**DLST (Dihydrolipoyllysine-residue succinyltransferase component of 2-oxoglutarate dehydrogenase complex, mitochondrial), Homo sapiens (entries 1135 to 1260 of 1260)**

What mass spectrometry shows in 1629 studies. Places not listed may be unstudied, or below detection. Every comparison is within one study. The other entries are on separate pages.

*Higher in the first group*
- 500 nM brequinar (7 days) vs DMSO [human PaTu-8902 pancreatic cancer cells]: 1.7-fold (n=3)
- 5 uM brequinar (7 days) vs DMSO [human PaTu-8902 pancreatic cancer cells]: 1.7-fold (n=3)
- 5 uM brequinar (24 h) vs DMSO [human PaTu-8988T pancreatic cancer cells]: 1.4-fold (n=3)
- retinoic acid (7 days) vs vehicle [human SH-SY5Y neuroblastoma cells]: 1.6-fold (n=3)
- retinoic acid in 10% FBS for 6 days vs undifferentiated [human SH-SY5Y neuroblastoma cells]: 2-fold (n=3)
- retinoic acid then retinoic acid plus TPA in 10% FBS for 6 days vs undifferentiated [human SH-SY5Y neuroblastoma cells]: 1.9-fold (n=3)
- retinoic acid in 3% FBS for 6 days vs undifferentiated [human SH-SY5Y neuroblastoma cells]: 1.7-fold (n=3)
- retinoic acid then retinoic acid plus TPA in 3% FBS for 6 days vs undifferentiated [human SH-SY5Y neuroblastoma cells]: 1.9-fold (n=3)
- differentiation for 10 days vs undifferentiated, wild type [human SH-SY5Y neuroblastoma cells]: 2-fold (n=3)
- abrocitinib 4 weeks vs before treatment, lesional skin [skin tape strips from adults with moderate-to-severe atopic dermatitis, abrocitinib arm]: 2.1-fold (n=11)
- FB23-2 (8 µM, 24 h) vs DMSO [patient-derived SU-DIPGXIII diffuse midline glioma cells]: quantified only in FB23-2 (n=3)
- MZ1-resistant vs parental [human SUM159 breast cancer cells]: 1.6-fold (n=4)
- oxaliplatin vs untreated, both with OGT knockdown [human SW620 colorectal cancer cells]: 1.8-fold (n=3)
- PMA-differentiated M0 macrophages vs undifferentiated THP-1 monocytes [PMA-differentiated human THP-1 macrophages vs human THP-1 cells]: 3.2-fold (n=3)
- DON vs untreated [human U937 promonocytic cells]: 1.3-fold (n=3)
- DON plus prostratin vs untreated [human U937 promonocytic cells]: 1.3-fold (n=3)
- TBXT-inhibiting DARPin D4 vs control DARPin E3_5, both with non-targeting sgRNA [human UM-Chor1 chordoma cells expressing Cas9]: 1.6-fold (n=3)
- TBXT-inhibiting DARPin D4 vs control DARPin E3_5, both with IGFBP3 knockout [human UM-Chor1 chordoma cells expressing Cas9]: 1.6-fold (n=3)

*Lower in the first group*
- HSL siRNA knockdown vs control GFP siRNA [conditioned medium of human adipocytes differentiated in culture from adipose-derived stem cells]: 1.6-fold (n=8)
- EBV infection (2 days) vs uninfected [primary B cells isolated from human peripheral blood and cultured]: 1.5-fold (n=3)
- EBV infection (4 days) vs uninfected [primary B cells isolated from human peripheral blood and cultured]: 2.1-fold (n=3)
- EBV infection (7 days) vs uninfected [primary B cells isolated from human peripheral blood and cultured]: 2-fold (n=3)
- EBV infection (14 days) vs uninfected [primary B cells isolated from human peripheral blood and cultured]: 2-fold (n=3)
- EBV infection (28 days) vs uninfected [primary B cells isolated from human peripheral blood and cultured]: 1.8-fold (n=3)
- triple-negative breast tumor vs matched adjacent non-tumor tissue [surgically resected breast tissue from patients with triple-negative breast cancer]: 1.7-fold (n=9)
- BT-549 triple-negative breast cancer cells vs non-tumorigenic MCF-10A cells [human BT-549 breast cancer cells vs human MCF-10A breast epithelial cells]: 3-fold (n=9)
- hESC-macrophage engraftment vs no macrophages, day 3 [engineered cardiac microtissues from human embryonic stem cell-derived cardiomyocytes and fibroblasts]: 1.6-fold (n=7)
- hESC-macrophage engraftment vs no macrophages, day 14 [engineered cardiac microtissues from human embryonic stem cell-derived cardiomyocytes and fibroblasts]: 1.6-fold (n=9)
- colorectal cancer vs adenoma [colorectal carcinoma tissue vs colorectal adenoma tissue]: 1.8-fold (n=30)
- Httex1 72Q-GFP vs GFP alone [urea-soluble insoluble fraction of human HEK293 cells transfected with huntingtin exon 1 constructs]: 2.4-fold (n=3)
- AAV5 triple transfection (72 h) vs mock transfection [human FreeStyle 293-F (HEK293) suspension cells]: 1.9-fold (n=3)
- ATP5MG-tFT vs ILE-Deg-tFT expression [human HEK293 Flp-In T-REx cells]: 1.6-fold (n=4)
- cysteine-free medium vs complete medium (24 h) [human HEK293T cells]: 1.6-fold (n=4)
- MLN4924 vs DMSO in complete medium [human HEK293T cells]: 1.6-fold (n=4)
- middle-dose deoxynivalenol vs DMSO vehicle [differentiated human HepaRG hepatocyte-like cells]: 2.2-fold (n=4)
- high-dose deoxynivalenol vs DMSO vehicle [differentiated human HepaRG hepatocyte-like cells]: 1.9-fold (n=4)
- HNF4A DNA-binding domain deletion vs wild type, at day 9 [hepatic progenitor cells (day 9 of differentiation) derived from human embryonic stem cells]: 1.7-fold (n=4)
- HNF4A DNA-binding domain deletion vs wild type, at day 16 [immature hepatocytes (day 16 of differentiation) derived from human embryonic stem cells]: 2.1-fold (n=4)
- miR-940 overexpression vs control pre-miR transfection [human HT-1080 fibrosarcoma cells]: 1.6-fold (n=4)
- Crohn's disease vs healthy control [intestinal biopsies (ileum or colon) from newly diagnosed, treatment-naive patients and healthy controls]: 1.5-fold (n=67)
- hepatocellular carcinoma tumor vs adjacent non-tumor tissue [liver tissue from patients with hepatocellular carcinoma]: 1.5-fold (n=124)
- hepatocellular carcinoma tumor vs matched adjacent non-tumor tissue [liver tissue of hepatocellular carcinoma patients]: 1.7-fold (n=8)
- CL1-5 cell line vs CL1-0 cell line [membrane proteins from human lung adenocarcinoma cell lines]: 1.9-fold (n=3)
- TR-57 (150 nM, 48 h) vs DMSO vehicle [human MDA-MB-231 triple-negative breast cancer cells]: 2-fold (n=11)
- MDA-MB-231 triple-negative breast cancer cells vs non-tumorigenic MCF-10A cells [human MDA-MB-231 breast cancer cells vs human MCF-10A breast epithelial cells]: 2.6-fold (n=9)
- COX4I1 sgRNA vs control sgRNA [mitochondria isolated from human MOLM-13 Cas9-expressing leukemia cells]: 1.6-fold (n=3)
- IGF1 supplementation vs none, day 5 of differentiation [primary human myotubes differentiated in culture from skeletal muscle myoblasts in serum-free medium]: 1.5-fold (n=4)
- PC3 prostate cancer cells vs benign RWPE-1 cells, both in MEM [human PC3 prostate cancer cells vs human RWPE-1 benign prostate epithelial cells]: 1.8-fold (n=3)
- 48 h after enzymatic dissociation vs undissociated monolayer [human induced pluripotent stem cell-derived retinal pigment epithelium monolayers]: 1.4-fold (n=3)
- FLCN knockout vs FLCN wild-type [human RPTEC/TERT1 renal proximal tubular epithelial cells]: 1.5-fold (n=3)
- psoriatic lesional skin vs healthy skin [skin biopsies of human volunteers and psoriasis patients]: 1.5-fold (n=5)
- periprosthetic joint infection vs non-infectious arthroplasty failure [sonicate fluid from arthroplasty components removed at revision surgery from people]: 4.2-fold (n=24)
- stage T2-T3 grade 3 vs stage Ta grade 1 tumours [urothelial bladder cancer tissue from patients]: 2.1-fold (n=6)
- CKD stage 5 vs healthy controls [urine of adult people]: 6.1-fold (n=6)
- CKD stage 5 vs CKD stage 1 [urine of adult people]: 5.4-fold (n=9)

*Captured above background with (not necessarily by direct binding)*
- anti-SND1 pull-down vs IgG, uninfected cells [co-immunoprecipitations from human A549-ACE2 cells]: 8-fold (n=2)
- anti-SND1 pull-down vs IgG, SARS-CoV-2 infected cells [co-immunoprecipitations from human A549-ACE2 cells]: 7.8-fold (n=2)
- 3xFLAG-AMBRA1 pull-down vs 3xFLAG alone [anti-FLAG pull-downs from human CHLA-06 atypical teratoid rhabdoid tumor cells]: 2.1-fold (n=5)
- TCL1A antibody pull-down vs IgG isotype control [immunoprecipitates from human chronic lymphocytic leukemia cells vs immunoprecipitates from human B-cell lysates]: 20-fold (n=3)
- AMANZI G RNA pull-down vs sense control RNA pull-down [RNA pull-downs from nuclear extract of human cultured cells]: quantified only in AMANZI G (n=3)
- Sid bait pull-down vs resin without bait, untreated cells [Sid-bait resin pull-downs from human cultured cells]: quantified only in untreated, Sid (n=3)
- Sid bait pull-down vs resin without bait, monensin-treated cells [Sid-bait resin pull-downs from human cultured cells]: quantified only in monensin, Sid (n=3)
- Ub-ADPr probe pull-down vs Ub75 control probe, without H2O2 [streptavidin pull-downs of biotinylated ubiquitin probes from human cell lysate]: quantified only in Ub-ADPr no H2O2 (n=3)
- PIH1D1 BioID vs EGFP BioID, with FBS [streptavidin pull-downs of BioID-labelled proteins from human Flp-In T-REx 293 cells]: quantified only in PIH1D1 FBS (n=3)
- PIH1D1 BioID vs EGFP BioID, starvation [streptavidin pull-downs of BioID-labelled proteins from human Flp-In T-REx 293 cells]: quantified only in PIH1D1 starved (n=3)
- IQGAP3 promoter region 1 DNA pull-down vs control pull-down [biotinylated DNA pull-downs from nuclear extracts of human glioblastoma stem cells]: 7.2-fold (n=2)
- IQGAP3 promoter region 2 DNA pull-down vs control pull-down [biotinylated DNA pull-downs from nuclear extracts of human glioblastoma stem cells]: 7.4-fold (n=2)
- anti-HUWE1 pull-down vs IgG control, in parental cells [immunoprecipitates from human HCT116 cells]: 4.2-fold (n=3)
- anti-HUWE1 pull-down vs IgG control, in HUWE1-WT cells [immunoprecipitates from human HCT116 cells]: 6.9-fold (n=3)
- HUWE1 pull-down vs IgG control, parental cells [immunoprecipitates from parental human HCT116 cells]: quantified only in Parental HUWE1 IP (n=3)
- HUWE1 pull-down vs IgG control, HUWE1-WT cells [immunoprecipitates from human HCT116 cells with the wild-type HUWE1 cysteine re-introduced at the endogenous locus]: 160-fold (n=3)
- MTS-APEX2 labelling pull-down vs negative control [streptavidin pull-downs of biotin-labelled proteins from human HEK293 cells expressing mitochondrial matrix-targeted APEX2]: 15-fold (n=3)
- anti-SSBP1 antibody vs control IgG [antibody-guided proximity-labeling pull-downs from human HEK293T cells]: 11-fold (n=3)
- Strep-tagged ubiquitin pull-down vs empty beads [Strep-Tactin pull-downs from human HEK293T whole cell extract]: 24-fold (n=3)
- HA-FBXO31(ΔF-box, D334N) pull-down vs no-bait control, untreated cells [anti-HA pull-downs from FBXO31-knockout human HEK293T cells expressing HA-FBXO31(ΔF-box, D334N) vs FBXO31-knockout human HEK293T cells without HA-tagged bait, anti-HA pull-downs]: 3.1-fold (n=3)
- 3xFLAG-SidL-H571A pull-down vs 3xFLAG-GFP pull-down [anti-FLAG pull-downs from human HEK293T cells transfected with 3xFLAG-tagged constructs]: quantified only in SidL-H571A bait (n=3)
- ER-tag anti-HA IP vs control-tag IP [human HEK293T cells expressing EMC3-mScarlet epitope-tag constructs]: quantified only in ER IP (n=3)
- BBS6-GFP pull-down vs GFP alone [anti-GFP pull-downs from human HEK293T cells transfected with GFP constructs]: 2.6-fold (n=4)
- p53 pull-down vs IgG control, in starvation medium [anti-p53 (DO1) RIME pull-downs from nuclei of human HepG2 cells]: 4.3-fold (n=3)
- BirA*-OPTN pull-down vs BirA* alone [streptavidin pull-downs from human hTERT RPE-1 cells after biotin labelling]: quantified only in BirA*-OPTN (n=3)
- anti-AAK1 IP from wild-type vs AAK1 knockout cells [anti-AAK1 immunoprecipitates from human hTERT RPE1 cells]: 4.4-fold (n=4)
- CDK5RAP2 pull-down vs no-antibody control, both nocodazole-treated [centrosome-bait immunoprecipitates from iPSC-derived human neural stem cells (day 15)]: quantified only in CDK5RAP2 nocodazole (n=4)
- anti-BCOR pull-down vs rabbit IgG, DMSO-treated cells [RIME pull-downs from human OCI-Ly7 lymphoma cells]: 3.4-fold (n=4)
- G3BP1-APEX vs NES-APEX pull-down, both with DMSO and arsenate stress [streptavidin pull-downs of APEX-biotinylated proteins from tetracycline-induced human U2OS cells under sodium arsenate stress]: 2.7-fold (n=3)
- G3BP1-APEX vs NES-APEX pull-down, both with QUMA-1 and arsenate stress [streptavidin pull-downs of APEX-biotinylated proteins from tetracycline-induced human U2OS cells under sodium arsenate stress]: 8.1-fold (n=4)

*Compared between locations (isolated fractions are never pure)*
- embryonal carcinoma cells vs foreskin fibroblasts [Homo sapiens]: 1.7-fold lower (n=3)
- late vs early endosomes, infected without amphotericin B [Homo sapiens A549 cells]: 2-fold higher (n=3)
- primary adipocytes vs stromal vascular fraction [Homo sapiens]: 1.5-fold higher (n=7)
- density fraction 7 (mitochondria-enriched EVs) vs fraction 4 (endo-lysosomal-enriched EVs) [extracellular vesicles isolated by density gradient from postmortem brain tissue of individuals with Alzheimer's disease]: 2.8-fold higher (n=8)
- density fraction 8 vs fraction 1 [extracellular vesicles isolated by density gradient from postmortem brain tissue of individuals with Alzheimer's disease]: 3.6-fold higher (n=5)
- membrane/organelle fraction vs cytosol, resting cells [Homo sapiens CD4+ T cells]: 4.8-fold higher (n=3)
- artery vs adjacent parenchyma, non-demented control [Homo sapiens]: 1.7-fold lower (n=4)
- exomeres vs extracellular vesicle pellet, 2D culture [conditioned medium of human DiFi colorectal cancer cells]: quantified only in Exomere 2D (n=3)
- embryonic stem cells vs foreskin fibroblasts [Homo sapiens]: 1.6-fold lower (n=3)
- epithelium overlying fibroblastic foci vs IPF alveoli [laser-capture microdissected formalin-fixed lung tissue from humans]: 1.5-fold lower (n=11)
- fibroblasts vs embryonic stem cells [Homo sapiens]: 1.8-fold higher (n=3)
- fibroblasts vs iPSCs [Homo sapiens]: 1.8-fold higher (n=3)
- foreskin fibroblasts vs H9 embryonic stem cells [Homo sapiens]: 1.4-fold higher (n=3)
- tumor cell regions vs cancer-associated fibroblast regions [Homo sapiens]: 1.7-fold higher (n=3)
- red HAVOC partition vs bulk section [FFPE IDH-wild-type glioblastoma tissue sections]: 1.6-fold lower (n=3)
- microsomes vs cell lysate [human HEK293T cells expressing cleavable epitope-tagged REEP5]: 2.3-fold lower (n=3)
- microsomes vs cell lysate [human HEK293T cells expressing cleavable epitope-tagged SEC61b]: 3.3-fold lower (n=3)
- hepatic stellate cells vs hepatocytes [Homo sapiens]: 2.8-fold lower (n=3)
- HepG2 cells vs PH5CH hepatocytes [Homo sapiens]: 1.6-fold higher (n=3)
- HUVECs vs iPSCs [Homo sapiens]: 1.5-fold higher (n=3)
- KURAMOCHI vs OVSAHO cells [Homo sapiens]: 1.7-fold higher (n=6)
- liver sinusoidal endothelial cells vs hepatocytes [Homo sapiens]: 6.2-fold lower (n=3)
- low-density vs normal-density neutrophils, both from G-CSF-treated donors [Homo sapiens]: 1.8-fold higher (n=6)
- MCF-7 vs HEK293 cells [Homo sapiens]: 3.3-fold higher (n=3)
- MoVes vs small EVs [extracellular vesicles from human MDA-MB-231 breast cancer cells]: 140-fold higher (n=3)
- monocytes vs CD8+ T cells [Homo sapiens]: 3.3-fold lower (n=4)
- hSYN1::dTomato+ neurons vs SOX2::EGFP+ progenitors at day 60 [Homo sapiens]: 1.4-fold higher (n=3)
- hSYN1::dTomato+ neurons vs SOX2::EGFP+ progenitors at day 90 [Homo sapiens]: 1.4-fold higher (n=3)
- hSYN1::dTomato+ neurons vs SOX2::EGFP+ progenitors at day 120 [Homo sapiens]: 1.4-fold higher (n=3)
- RKO cells vs iPSCs [Homo sapiens]: 1.6-fold higher (n=3)
- SCC-25 cells vs HSC-6 cells [Homo sapiens]: 1.6-fold higher (n=3)
- skull vs pelvis [Homo sapiens]: 1.7-fold higher (n=15)
- small extracellular vesicles vs cell lysate [human SW480 colorectal cancer cells]: quantified only in SW480 lysate (n=3)
- small membrane-bound remnants vs cell lysate [human SW480 colorectal cancer cells]: 6.1-fold lower (n=3)
- small membrane-bound remnants vs cell lysate [human SW620 colorectal cancer cells]: 4.6-fold lower (n=3)
- extracellular vesicles vs whole cell lysate [Homo sapiens trophectoderm stem cells]: 3.2-fold lower (n=6)
- white matter vs cortex in control brain [laser-microdissected formalin-fixed post-mortem human brain tissue]: 2-fold lower (n=3)

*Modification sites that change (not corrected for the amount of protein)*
- K152 acetylation (P36957): KANSL2 knockout vs wild type [human JJN3 multiple myeloma cells]: 2.4-fold lower (n=4)
- K353 ubiquitination (GlyGly on lysine) (P36957): serpinc1 overexpression vs control lentivirus [human HepG2 cells stably transduced with lentivirus]: 1.9-fold lower (n=3)
- S81 phosphorylation (P36957): 10% serum (10 min) vs untreated [human BT-474 cells]: 2-fold lower (n=4)
- S81 phosphorylation (P36957): 10% serum (10 min) vs untreated [human cardiac myocytes (HCM) in culture]: 7.3-fold lower (n=4)